**Rattus norvegicus Leucine-rich repeat-containing protein 34 (Lrrc34)**

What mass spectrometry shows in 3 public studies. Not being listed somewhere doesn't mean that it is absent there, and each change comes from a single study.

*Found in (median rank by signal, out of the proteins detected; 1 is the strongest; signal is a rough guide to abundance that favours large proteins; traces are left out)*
- spermatids  #1500 of 4200 (1 study)
- spermatocytes  #1800 of 4300 (1 study)
- testis  #1800 of 4200 (2 studies, 510 to 3100)
- lung  #2200 of 5100 (1 study)

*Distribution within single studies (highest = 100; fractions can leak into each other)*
- testis 100